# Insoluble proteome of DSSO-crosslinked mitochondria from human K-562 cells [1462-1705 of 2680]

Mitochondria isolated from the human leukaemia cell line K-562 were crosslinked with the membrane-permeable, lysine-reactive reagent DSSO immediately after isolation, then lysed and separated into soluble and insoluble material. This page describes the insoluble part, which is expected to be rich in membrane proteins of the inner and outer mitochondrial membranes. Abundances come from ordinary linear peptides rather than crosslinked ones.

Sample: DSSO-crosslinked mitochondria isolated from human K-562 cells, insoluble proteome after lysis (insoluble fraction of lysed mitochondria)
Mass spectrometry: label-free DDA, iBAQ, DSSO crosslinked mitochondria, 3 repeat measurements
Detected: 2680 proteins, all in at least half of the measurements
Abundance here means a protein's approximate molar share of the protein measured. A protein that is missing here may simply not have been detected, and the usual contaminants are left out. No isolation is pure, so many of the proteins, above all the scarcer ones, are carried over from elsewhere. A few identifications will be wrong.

SEPTIN9 – Septin-9 [Q9UHD8] — 44 ppm, annotated in: cytoplasm and cytoskeleton
MRM1 – rRNA methyltransferase 1, mitochondrial [Q6IN84] — 43 ppm, annotated in: mitochondrion
YARS2 – Tyrosine--tRNA ligase, mitochondrial [Q9Y2Z4] — 43 ppm, annotated in: mitochondrion
PDAP1 – 28 kDa heat- and acid-stable phosphoprotein [Q13442] — 43 ppm
TALDO1 – Transaldolase [P37837] — 43 ppm, annotated in: nucleus and cytoplasm
TUBA1A/TUBA3D/TUBA3C/… – Tubulin alpha-1A chain [Q71U36] — 43 ppm, annotated in: cytoplasm and cytoskeleton
ACTR1A/ACTR1B – Alpha-centractin [P61163] — 43 ppm, annotated in: cytoplasm and cytoskeleton
MRPL27 – Large ribosomal subunit protein bL27m [Q9P0M9] — 43 ppm, annotated in: mitochondrion
MPV17 – Mitochondrial inner membrane protein Mpv17 [P39210] — 43 ppm, annotated in: mitochondrion
EHHADH – Peroxisomal bifunctional enzyme [Q08426] — 43 ppm, annotated in: peroxisome
RER1 – Protein RER1 [O15258] — 43 ppm, annotated in: Golgi
DDX28 – Probable ATP-dependent RNA helicase DDX28 [Q9NUL7] — 43 ppm, annotated in: nucleus and mitochondrion
PGAM1 – Phosphoglycerate mutase 1 [P18669] — 43 ppm
MFF – Mitochondrial fission factor [Q9GZY8] — 43 ppm, annotated in: mitochondrion and peroxisome
CD36 – Platelet glycoprotein 4 [P16671] — 43 ppm, annotated in: cell membrane and membrane raft
CRELD2 – Protein disulfide isomerase CRELD2 [Q6UXH1] — 42 ppm, annotated in: endoplasmic reticulum
COPZ1 – Coatomer subunit zeta-1 [P61923] — 42 ppm, annotated in: cytoplasm and Golgi
TMEM161A – Transmembrane protein 161A [Q9NX61] — 42 ppm, annotated in: membrane
ATL2 – Atlastin-2 [Q8NHH9] — 42 ppm, annotated in: endoplasmic reticulum
RUVBL1 – RuvB-like 1 [Q9Y265] — 42 ppm, annotated in: nucleus and nucleoplasm
COL23A1 – Collagen alpha-1(XXIII) chain [Q86Y22] — 42 ppm, annotated in: cell membrane
GDF15 – Growth/differentiation factor 15 [Q99988] — 42 ppm, annotated in: secreted
MRS2 – Magnesium transporter MRS2 homolog, mitochondrial [Q9HD23] — 42 ppm, annotated in: mitochondrion
CPOX – Oxygen-dependent coproporphyrinogen-III oxidase, mitochondrial [P36551] — 42 ppm, annotated in: mitochondrion
COQ5 – 2-methoxy-6-polyprenyl-1,4-benzoquinol methylase, mitochondrial [Q5HYK3] — 42 ppm, annotated in: mitochondrion
PSMA6 – Proteasome subunit alpha type-6 [P60900] — 42 ppm, annotated in: cytoplasm and nucleus
RRAS – Ras-related protein R-Ras [P10301] — 42 ppm, annotated in: cell membrane
MANEA – Glycoprotein endo-alpha-1,2-mannosidase [Q5SRI9] — 41 ppm, annotated in: Golgi
TM7SF3 – Transmembrane 7 superfamily member 3 [Q9NS93] — 41 ppm, annotated in: cell membrane
CYP20A1 – Cytochrome P450 20A1 [Q6UW02] — 41 ppm, annotated in: membrane
SUPV3L1 – ATP-dependent RNA helicase SUPV3L1, mitochondrial [Q8IYB8] — 41 ppm, annotated in: nucleus and mitochondrion
RPS15 – Small ribosomal subunit protein uS19 [P62841] — 41 ppm, annotated in: cytoplasm
SMIM1 – Small integral membrane protein 1 [B2RUZ4] — 41 ppm, annotated in: cell membrane
PABPC4 – Polyadenylate-binding protein 4 [Q13310] — 41 ppm, annotated in: cytoplasm
YIPF6 – Protein YIPF6 [Q96EC8] — 41 ppm, annotated in: Golgi
ERMP1 – Endoplasmic reticulum metallopeptidase 1 [Q7Z2K6] — 41 ppm, annotated in: endoplasmic reticulum
VMA12 – Vacuolar ATPase assembly protein VMA12 [Q8N511] — 41 ppm, annotated in: cytoplasmic vesicle and copi-coated vesicle membrane
MIA2 – Melanoma inhibitory activity protein 2 [Q96PC5] — 41 ppm, annotated in: endoplasmic reticulum
NFS1 – Cysteine desulfurase [Q9Y697] — 41 ppm, annotated in: mitochondrion and cytoplasm
SQLE – Squalene monooxygenase [Q14534] — 41 ppm, annotated in: microsome membrane and endoplasmic reticulum
STEAP3 – Metalloreductase STEAP3 [Q658P3] — 41 ppm, annotated in: endosome membrane
ST3GAL2 – CMP-N-acetylneuraminate-beta-galactosamide-alpha-2,3-sialyltransferase 2 [Q16842] — 41 ppm, annotated in: Golgi and secreted
EXOC4 – Exocyst complex component 4 [Q96A65] — 41 ppm, annotated in: midbody and midbody ring
MUL1 – Mitochondrial ubiquitin ligase activator of NFKB 1 [Q969V5] — 40 ppm, annotated in: mitochondrion and peroxisome
LARS2 – Leucine--tRNA ligase, mitochondrial [Q15031] — 40 ppm, annotated in: mitochondrion
CNN2 – Calponin-2 [Q99439] — 40 ppm
MFGE8 – Lactadherin [Q08431] — 40 ppm, annotated in: membrane and secreted
MTERF1 – Transcription termination factor 1, mitochondrial [Q99551] — 40 ppm, annotated in: mitochondrion
MGAT1 – Alpha-1,3-mannosyl-glycoprotein 2-beta-N-acetylglucosaminyltransferase [P26572] — 40 ppm, annotated in: Golgi and cytoplasm
PSMB2 – Proteasome subunit beta type-2 [P49721] — 40 ppm, annotated in: cytoplasm and nucleus
CAP1 – Adenylyl cyclase-associated protein 1 [Q01518] — 40 ppm, annotated in: cell membrane
COQ7 – NADPH-dependent 3-demethoxyubiquinone 3-hydroxylase, mitochondrial [Q99807] — 40 ppm, annotated in: mitochondrion and nucleus
ATP11C – Phospholipid-transporting ATPase IG [Q8NB49] — 40 ppm, annotated in: cell membrane and endoplasmic reticulum
ACLY – ATP-citrate synthase [P53396] — 40 ppm, annotated in: cytoplasm and cytosol
BZW1 – eIF5-mimic protein 2 [Q7L1Q6] — 40 ppm
ACOT9 – Acyl-coenzyme A thioesterase 9, mitochondrial [Q9Y305] — 40 ppm, annotated in: mitochondrion
ARFRP1 – ADP-ribosylation factor-related protein 1 [Q13795] — 40 ppm, annotated in: Golgi
ARL1 – ADP-ribosylation factor-like protein 1 [P40616] — 40 ppm, annotated in: Golgi and membrane
CLINT1 – Clathrin interactor 1 [Q14677] — 40 ppm, annotated in: cytoplasm and perinuclear region
NUS1 – Dehydrodolichyl diphosphate synthase complex subunit NUS1 [Q96E22] — 40 ppm, annotated in: endoplasmic reticulum
RUVBL2 – RuvB-like 2 [Q9Y230] — 40 ppm, annotated in: nucleus and nucleoplasm
ISOC1 – Isochorismatase domain-containing protein 1 [Q96CN7] — 40 ppm
UQCC4 – Ubiquinol-cytochrome c reductase complex assembly factor 4 [Q4G0I0] — 40 ppm, annotated in: mitochondrion
EPB41L5 – Band 4.1-like protein 5 [Q9HCM4] — 39 ppm, annotated in: cytoplasm and cell junction
SRP72 – Signal recognition particle subunit SRP72 [O76094] — 39 ppm, annotated in: cytoplasm and endoplasmic reticulum
PTDSS1 – Phosphatidylserine synthase 1 [P48651] — 39 ppm, annotated in: endoplasmic reticulum
ACP1 – Low molecular weight phosphotyrosine protein phosphatase [P24666] — 39 ppm, annotated in: cytoplasm
C1GALT1C1 – C1GALT1-specific chaperone 1 [Q96EU7] — 39 ppm, annotated in: membrane
MRPL42 – Large ribosomal subunit protein mL42 [Q9Y6G3] — 39 ppm, annotated in: mitochondrion
WDFY1 – WD repeat and FYVE domain-containing protein 1 [Q8IWB7] — 39 ppm, annotated in: early endosome
MLLT11 – Protein AF1q [Q13015] — 39 ppm, annotated in: nucleus and cytoplasm
TOR2A – Torsin-2A [Q5JU69] — 39 ppm, annotated in: endoplasmic reticulum
FKBP4 – Peptidyl-prolyl cis-trans isomerase FKBP4 [Q02790] — 39 ppm, annotated in: cytoplasm and cytosol
OLA1 – Obg-like ATPase 1 [Q9NTK5] — 39 ppm, annotated in: cytoplasm and nucleus
ROR2 – Tyrosine-protein kinase transmembrane receptor ROR2 [Q01974] — 39 ppm, annotated in: cell membrane
ITPR3 – Inositol 1,4,5-trisphosphate-gated calcium channel ITPR3 [Q14573] — 39 ppm, annotated in: endoplasmic reticulum and cytoplasmic vesicle
FABP5 – Fatty acid-binding protein 5 [Q01469] — 38 ppm, annotated in: cytoplasm and nucleus
SPTA1 – Spectrin alpha chain, erythrocytic 1 [P02549] — 38 ppm, annotated in: cytoplasm and cytoskeleton
PLA2G15 – Lysosomal phospholipase A and acyltransferase [Q8NCC3] — 38 ppm, annotated in: lysosome and secreted
THEM4 – Acyl-coenzyme A thioesterase THEM4 [Q5T1C6] — 38 ppm, annotated in: cell membrane and cell projection
MRPS12 – Small ribosomal subunit protein uS12m [O15235] — 38 ppm, annotated in: mitochondrion
BCL2L11 – Bcl-2-like protein 11 [O43521] — 38 ppm, annotated in: endomembrane system and mitochondrion
EXOC2 – Exocyst complex component 2 [Q96KP1] — 38 ppm, annotated in: midbody and midbody ring
HNRNPA0 – Heterogeneous nuclear ribonucleoprotein A0 [Q13151] — 38 ppm, annotated in: nucleus
BMP7/BMP5 – Bone morphogenetic protein 7 [P18075] — 38 ppm, annotated in: secreted
SLC30A9 – Proton-coupled zinc antiporter SLC30A9, mitochondrial [Q6PML9] — 38 ppm, annotated in: mitochondrion and nucleus
ABCE1 – ATP-binding cassette sub-family E member 1 [P61221] — 37 ppm, annotated in: cytoplasm and mitochondrion
SPTAN1 – Spectrin alpha chain, non-erythrocytic 1 [Q13813] — 37 ppm, annotated in: cytoplasm and cytoskeleton
LPCAT2 – Lysophosphatidylcholine acyltransferase 2 [Q7L5N7] — 37 ppm, annotated in: endoplasmic reticulum and Golgi
WASF2 – Actin-binding protein WASF2 [Q9Y6W5] — 37 ppm, annotated in: cytoplasm and cytoskeleton
CD69 – Early activation antigen CD69 [Q07108] — 37 ppm, annotated in: cell membrane
ARPC2 – Actin-related protein 2/3 complex subunit 2 [O15144] — 37 ppm, annotated in: cytoplasm and cytoskeleton
ARPC1B – Actin-related protein 2/3 complex subunit 1B [O15143] — 37 ppm, annotated in: cytoplasm and cytoskeleton
CNNM3 – Metal transporter CNNM3 [Q8NE01] — 37 ppm, annotated in: cell membrane
MAGEC1 – Melanoma-associated antigen C1 [O60732] — 37 ppm, annotated in: cytoplasm
DARS2 – Aspartate--tRNA ligase, mitochondrial [Q6PI48] — 37 ppm, annotated in: mitochondrion
PCNA – Proliferating cell nuclear antigen [P12004] — 37 ppm, annotated in: nucleus
TNFSF9 – Tumor necrosis factor ligand superfamily member 9 [P41273] — 37 ppm, annotated in: membrane
EHD4 – EH domain-containing protein 4 [Q9H223] — 37 ppm, annotated in: early endosome membrane and recycling endosome membrane
BORCS5 – BLOC-1-related complex subunit 5 [Q969J3] — 36 ppm, annotated in: lysosome
RCE1 – CAAX prenyl protease 2 [Q9Y256] — 36 ppm, annotated in: endoplasmic reticulum
ADGRE5 – Adhesion G protein-coupled receptor E5 [P48960] — 36 ppm, annotated in: cell membrane and secreted
LMNB1 – Lamin-B1 [P20700] — 36 ppm, annotated in: nucleus
FAM241B – Protein FAM241B [Q96D05] — 36 ppm, annotated in: membrane
TOR3A – Torsin-3A [Q9H497] — 36 ppm, annotated in: cytoplasm and endoplasmic reticulum
TOMM40L – Mitochondrial import receptor subunit TOM40B [Q969M1] — 36 ppm, annotated in: mitochondrion
NUMB – Protein numb homolog [P49757] — 36 ppm, annotated in: cell membrane and endosome membrane
PEX13 – Peroxisomal membrane protein PEX13 [Q92968] — 36 ppm, annotated in: peroxisome
PEX6 – Peroxisomal ATPase PEX6 [Q13608] — 36 ppm, annotated in: cytoplasm and cytosol
DYNLL1/DYNLL2 – Dynein light chain 1, cytoplasmic [P63167] — 35 ppm, annotated in: cytoplasm and cytoskeleton
NAP1L4 – Nucleosome assembly protein 1-like 4 [Q99733] — 35 ppm, annotated in: nucleus and cytoplasm
SLC25A25 – Mitochondrial adenyl nucleotide antiporter SLC25A25 [Q6KCM7] — 35 ppm, annotated in: mitochondrion
TMEM11 – Transmembrane protein 11, mitochondrial [P17152] — 35 ppm, annotated in: mitochondrion
POGLUT2 – Protein O-glucosyltransferase 2 [Q6UW63] — 35 ppm, annotated in: endoplasmic reticulum
GLMP – Glycosylated lysosomal membrane protein [Q8WWB7] — 35 ppm, annotated in: lysosome
UGT8 – 2-hydroxyacylsphingosine 1-beta-galactosyltransferase [Q16880] — 35 ppm, annotated in: membrane and endoplasmic reticulum
NT5DC2 – 5'-nucleotidase domain-containing protein 2 [Q9H857] — 35 ppm, annotated in: cytoplasm
SPG7 – Mitochondrial inner membrane m-AAA protease component paraplegin [Q9UQ90] — 35 ppm, annotated in: mitochondrion
VRK2 – Serine/threonine-protein kinase VRK2 [Q86Y07] — 35 ppm, annotated in: cytoplasm and endoplasmic reticulum
NDUFAF1 – Complex I intermediate-associated protein 30, mitochondrial [Q9Y375] — 35 ppm, annotated in: mitochondrion
TEX264 – Testis-expressed protein 264 [Q9Y6I9] — 34 ppm, annotated in: endoplasmic reticulum and cytoplasmic vesicle
TNFRSF8 – Tumor necrosis factor receptor superfamily member 8 [P28908] — 34 ppm, annotated in: cell membrane and cytoplasm
MT-ND4 – NADH-ubiquinone oxidoreductase chain 4 [P03905] — 34 ppm, annotated in: mitochondrion
MRTO4 – mRNA turnover protein 4 homolog [Q9UKD2] — 34 ppm, annotated in: nucleus and nucleolus
SLC29A1 – Equilibrative nucleoside transporter 1 [Q99808] — 34 ppm, annotated in: basolateral cell membrane and apical cell membrane
PDIA5 – Protein disulfide-isomerase A5 [Q14554] — 34 ppm, annotated in: endoplasmic reticulum
LPCAT3 – Lysophospholipid acyltransferase 5 [Q6P1A2] — 34 ppm, annotated in: endoplasmic reticulum
AFDN – Afadin [P55196] — 34 ppm, annotated in: cell junction and adherens junction
ANO10 – Anoctamin-10 [Q9NW15] — 34 ppm, annotated in: cell membrane
TMEM268 – Transmembrane protein 268 [Q5VZI3] — 34 ppm, annotated in: cell membrane
GOLIM4 – Golgi integral membrane protein 4 [O00461] — 34 ppm, annotated in: Golgi and endosome membrane
FAM178B – Protein FAM178B [Q8IXR5] — 34 ppm
TYW1/TYW1B – S-adenosyl-L-methionine-dependent tRNA 4-demethylwyosine synthase TYW1 [Q9NV66] — 34 ppm
COA7 – Cytochrome c oxidase assembly factor 7 [Q96BR5] — 34 ppm, annotated in: mitochondrion
GATC – Glutamyl-tRNA(Gln) amidotransferase subunit C, mitochondrial [O43716] — 34 ppm, annotated in: mitochondrion
IARS1 – Isoleucine--tRNA ligase, cytoplasmic [P41252] — 34 ppm, annotated in: cytoplasm and cytosol
CD9 – CD9 antigen [P21926] — 34 ppm, annotated in: cell membrane and membrane
CMPK1 – UMP-CMP kinase [P30085] — 33 ppm, annotated in: nucleus and cytoplasm
STX5 – Syntaxin-5 [Q13190] — 33 ppm, annotated in: endoplasmic reticulum and Golgi
PTGR3 – Prostaglandin reductase 3 [Q8N4Q0] — 33 ppm, annotated in: peroxisome
DHRS13 – Dehydrogenase/reductase SDR family member 13 [Q6UX07] — 33 ppm, annotated in: secreted
PRKAR1B – cAMP-dependent protein kinase type I-beta regulatory subunit [P31321] — 33 ppm, annotated in: cell membrane
YIF1A – Protein YIF1A [O95070] — 33 ppm, annotated in: endoplasmic reticulum and Golgi
GABARAPL2 – Gamma-aminobutyric acid receptor-associated protein-like 2 [P60520] — 33 ppm, annotated in: cytoplasmic vesicle and autophagosome
ERGIC2 – Endoplasmic reticulum-Golgi intermediate compartment protein 2 [Q96RQ1] — 33 ppm, annotated in: endoplasmic reticulum and Golgi
ALG11 – GDP-Man:Man(3)GlcNAc(2)-PP-Dol alpha-1,2-mannosyltransferase [Q2TAA5] — 33 ppm, annotated in: endoplasmic reticulum
TRIM28 – Transcription intermediary factor 1-beta [Q13263] — 33 ppm, annotated in: nucleus
PACSIN3 – Protein kinase C and casein kinase substrate in neurons protein 3 [Q9UKS6] — 33 ppm, annotated in: cytoplasm and cell membrane
MMUT – Methylmalonyl-CoA mutase, mitochondrial [P22033] — 33 ppm, annotated in: mitochondrion and cytoplasm
ZDHHC5 – Palmitoyltransferase ZDHHC5 [Q9C0B5] — 33 ppm, annotated in: cell membrane and synapse
EPS15L1 – Epidermal growth factor receptor substrate 15-like 1 [Q9UBC2] — 33 ppm, annotated in: cell membrane and nucleus
ARPC5L – Actin-related protein 2/3 complex subunit 5-like protein [Q9BPX5] — 32 ppm, annotated in: cytoplasm and cytoskeleton
ACSF3 – Malonate--CoA ligase ACSF3, mitochondrial [Q4G176] — 32 ppm, annotated in: mitochondrion
QRSL1 – Glutamyl-tRNA(Gln) amidotransferase subunit A, mitochondrial [Q9H0R6] — 32 ppm, annotated in: mitochondrion
SLC11A2 – Natural resistance-associated macrophage protein 2 [P49281] — 32 ppm, annotated in: early endosome membrane and apical cell membrane
ARHGDIA – Rho GDP-dissociation inhibitor 1 [P52565] — 32 ppm, annotated in: cytoplasm
PTPN2 – Tyrosine-protein phosphatase non-receptor type 2 [P17706] — 32 ppm, annotated in: endoplasmic reticulum and nucleus
GLRX5 – Glutaredoxin-related protein 5, mitochondrial [Q86SX6] — 32 ppm, annotated in: mitochondrion
GALNT6 – Polypeptide N-acetylgalactosaminyltransferase 6 [Q8NCL4] — 32 ppm, annotated in: Golgi
UBE2J2 – Ubiquitin-conjugating enzyme E2 J2 [Q8N2K1] — 32 ppm, annotated in: endoplasmic reticulum
PIGG – GPI ethanolamine phosphate transferase 2, catalytic subunit [Q5H8A4] — 32 ppm, annotated in: endoplasmic reticulum
SYTL4 – Synaptotagmin-like protein 4 [Q96C24] — 32 ppm, annotated in: membrane and cell membrane
LRRC8A – Volume-regulated anion channel subunit LRRC8A [Q8IWT6] — 32 ppm, annotated in: cell membrane and lysosome
EIF4E – Eukaryotic translation initiation factor 4E [P06730] — 32 ppm, annotated in: cytoplasm and p-body
GPRC5C – G-protein coupled receptor family C group 5 member C [Q9NQ84] — 32 ppm, annotated in: cell membrane and cytoplasmic vesicle membrane
THEM6 – Protein THEM6 [Q8WUY1] — 32 ppm, annotated in: secreted
RTN4 – Reticulon-4 [Q9NQC3] — 32 ppm, annotated in: endoplasmic reticulum and cell membrane
STX6 – Syntaxin-6 [O43752] — 32 ppm, annotated in: Golgi and recycling endosome membrane
RAB22A – Ras-related protein Rab-22A [Q9UL26] — 32 ppm, annotated in: endosome membrane and cell membrane
GUK1 – Guanylate kinase [Q16774] — 32 ppm, annotated in: photoreceptor inner segment and cytoplasm
EPHB4 – Ephrin type-B receptor 4 [P54760] — 31 ppm, annotated in: cell membrane
GLB1L2 – Beta-galactosidase-1-like protein 2 [Q8IW92] — 31 ppm, annotated in: secreted
SLC35F2 – Solute carrier family 35 member F2 [Q8IXU6] — 31 ppm, annotated in: membrane
RARS1 – Arginine--tRNA ligase, cytoplasmic [P54136] — 31 ppm, annotated in: cytoplasm and cytosol
NPTN – Neuroplastin [Q9Y639] — 31 ppm, annotated in: cell membrane and postsynaptic density
FXN – Frataxin, mitochondrial [Q16595] — 31 ppm, annotated in: mitochondrion and cytoplasm
PRPS1/PRPS2/PRPS1L1 – Ribose-phosphate pyrophosphokinase 1 [P60891] — 31 ppm
S100A10 – Protein S100-A10 [P60903] — 31 ppm
PISD – Phosphatidylserine decarboxylase proenzyme, mitochondrial [Q9UG56] — 31 ppm, annotated in: mitochondrion and cytoplasm
FLNA – Filamin-A [P21333] — 31 ppm, annotated in: cytoplasm and cell cortex
HSPA2 – Heat shock-related 70 kDa protein 2 [P54652] — 31 ppm, annotated in: cytoplasm and cytoskeleton
TXN2 – Thioredoxin, mitochondrial [Q99757] — 31 ppm, annotated in: mitochondrion
MAPK1 – Mitogen-activated protein kinase 1 [P28482] — 31 ppm, annotated in: cytoplasm and cytoskeleton
PSMD12 – 26S proteasome non-ATPase regulatory subunit 12 [O00232] — 31 ppm
FUT8 – Alpha-(1,6)-fucosyltransferase [Q9BYC5] — 31 ppm, annotated in: Golgi
SLC35E1 – Solute carrier family 35 member E1 [Q96K37] — 31 ppm, annotated in: membrane
SNU13 – NHP2-like protein 1 [P55769] — 31 ppm, annotated in: nucleus and nucleolus
IQGAP2 – Ras GTPase-activating-like protein IQGAP2 [Q13576] — 31 ppm
XXYLT1 – Xyloside xylosyltransferase 1 [Q8NBI6] — 31 ppm, annotated in: endoplasmic reticulum
EXOC6 – Exocyst complex component 6 [Q8TAG9] — 31 ppm, annotated in: cytoplasm and perinuclear region
PC – Pyruvate carboxylase, mitochondrial [P11498] — 31 ppm, annotated in: mitochondrion
CSTB – Cystatin-B [P04080] — 31 ppm, annotated in: cytoplasm and nucleus
SMIM8 – Small integral membrane protein 8 [Q96KF7] — 30 ppm, annotated in: membrane
CHCHD6 – MICOS complex subunit MIC25 [Q9BRQ6] — 30 ppm, annotated in: mitochondrion
EIF3L – Eukaryotic translation initiation factor 3 subunit L [Q9Y262] — 30 ppm, annotated in: cytoplasm
ACE – Angiotensin-converting enzyme [P12821] — 30 ppm, annotated in: cell membrane and cytoplasm
NCKAP1 – Nck-associated protein 1 [Q9Y2A7] — 30 ppm, annotated in: cell membrane and cell projection
RBM39 – RNA-binding protein 39 [Q14498] — 30 ppm, annotated in: nucleus
BORCS8 – BLOC-1-related complex subunit 8 [Q96FH0] — 30 ppm, annotated in: lysosome
RPA2 – Replication protein A 32 kDa subunit [P15927] — 30 ppm, annotated in: nucleus and pml body
TBC1D10B – TBC1 domain family member 10B [Q4KMP7] — 30 ppm, annotated in: cytoplasm and cell membrane
SLC43A1 – Large neutral amino acids transporter small subunit 3 [O75387] — 30 ppm, annotated in: cell membrane and apical cell membrane
HNRNPD – Heterogeneous nuclear ribonucleoprotein D0 [Q14103] — 30 ppm, annotated in: nucleus and cytoplasm
MEAK7 – MTOR-associated protein MEAK7 [Q6P9B6] — 30 ppm, annotated in: membrane and cytoplasm
LANCL1 – Glutathione S-transferase LANCL1 [O43813] — 30 ppm, annotated in: cytoplasm and cell membrane
ETFDH – Electron transfer flavoprotein-ubiquinone oxidoreductase, mitochondrial [Q16134] — 30 ppm, annotated in: mitochondrion
PSMD11 – 26S proteasome non-ATPase regulatory subunit 11 [O00231] — 30 ppm, annotated in: nucleus and cytoplasm
PEX11B – Peroxisomal membrane protein 11B [O96011] — 30 ppm, annotated in: peroxisome
REEP4 – Receptor expression-enhancing protein 4 [Q9H6H4] — 30 ppm, annotated in: endoplasmic reticulum
SGTA – Small glutamine-rich tetratricopeptide repeat-containing protein alpha [O43765] — 30 ppm, annotated in: cytoplasm and nucleus
PSMB1 – Proteasome subunit beta type-1 [P20618] — 30 ppm, annotated in: cytoplasm and nucleus
PSMA5 – Proteasome subunit alpha type-5 [P28066] — 30 ppm, annotated in: cytoplasm and nucleus
LETMD1 – LETM1 domain-containing protein 1 [Q6P1Q0] — 30 ppm, annotated in: mitochondrion and nucleus
SEPTIN11 – Septin-11 [Q9NVA2] — 30 ppm, annotated in: cytoplasm and cytoskeleton
RRAGA/RRAGB – Ras-related GTP-binding protein A [Q7L523] — 29 ppm, annotated in: cytoplasm and nucleus
RPUSD3 – Mitochondrial mRNA pseudouridine synthase RPUSD3 [Q6P087] — 29 ppm, annotated in: mitochondrion
PEX10 – Peroxisome biogenesis factor 10 [O60683] — 29 ppm, annotated in: peroxisome
KPNA2 – Importin subunit alpha-1 [P52292] — 29 ppm, annotated in: cytoplasm and nucleus
EIF2S2 – Eukaryotic translation initiation factor 2 subunit 2 [P20042] — 29 ppm, annotated in: cytoplasm and cytosol
PCYOX1L – Prenylcysteine oxidase 1-like [Q8NBM8] — 29 ppm, annotated in: secreted
YRDC – Threonylcarbamoyl-AMP synthase [Q86U90] — 29 ppm, annotated in: cytoplasm and mitochondrion
AGFG1 – Arf-GAP domain and FG repeat-containing protein 1 [P52594] — 29 ppm, annotated in: nucleus and cytoplasmic vesicle
MAGEB2 – Melanoma-associated antigen B2 [O15479] — 29 ppm
MCUR1 – Mitochondrial calcium uniporter regulator 1 [Q96AQ8] — 29 ppm, annotated in: mitochondrion
TRMT112 – Multifunctional methyltransferase subunit TRM112-like protein [Q9UI30] — 29 ppm, annotated in: nucleus and nucleoplasm
PYURF – Protein preY, mitochondrial [Q96I23] — 29 ppm, annotated in: mitochondrion
TXNIP – Thioredoxin-interacting protein [Q9H3M7] — 29 ppm, annotated in: cytoplasm and nucleus
AARS2 – Alanine--tRNA ligase, mitochondrial [Q5JTZ9] — 29 ppm, annotated in: mitochondrion
STXBP1 – Syntaxin-binding protein 1 [P61764] — 29 ppm, annotated in: cytoplasm and cytosol
CCDC134 – Coiled-coil domain-containing protein 134 [Q9H6E4] — 29 ppm, annotated in: endoplasmic reticulum and secreted
PSMD13 – 26S proteasome non-ATPase regulatory subunit 13 [Q9UNM6] — 29 ppm
FARSB – Phenylalanine--tRNA ligase beta subunit [Q9NSD9] — 29 ppm, annotated in: cytoplasm
BORCS6 – BLOC-1-related complex subunit 6 [Q96GS4] — 29 ppm, annotated in: lysosome
SLC20A2 – Sodium-dependent phosphate transporter 2 [Q08357] — 29 ppm, annotated in: cell membrane and apical cell membrane
RAB11FIP1 – Rab11 family-interacting protein 1 [Q6WKZ4] — 28 ppm, annotated in: recycling endosome and cytoplasmic vesicle
STING1 – Stimulator of interferon genes protein [Q86WV6] — 28 ppm, annotated in: endoplasmic reticulum and cytoplasm
CDCP1 – CUB domain-containing protein 1 [Q9H5V8] — 28 ppm, annotated in: cell membrane and secreted
TMUB2 – Transmembrane and ubiquitin-like domain-containing protein 2 [Q71RG4] — 28 ppm, annotated in: membrane
GGT1/GGT3P – Glutathione hydrolase 1 proenzyme [P19440] — 28 ppm, annotated in: cell membrane
EHBP1L1 – EH domain-binding protein 1-like protein 1 [Q8N3D4] — 28 ppm, annotated in: endosome
MTIF2 – Translation initiation factor IF-2, mitochondrial [P46199] — 28 ppm, annotated in: mitochondrion
PLBD1 – Phospholipase B-like 1 [Q6P4A8] — 28 ppm, annotated in: lysosome
MAN1B1 – Endoplasmic reticulum mannosyl-oligosaccharide 1,2-alpha-mannosidase [Q9UKM7] — 28 ppm, annotated in: endoplasmic reticulum
EPS15 – Epidermal growth factor receptor substrate 15 [P42566] — 28 ppm, annotated in: cytoplasm and cell membrane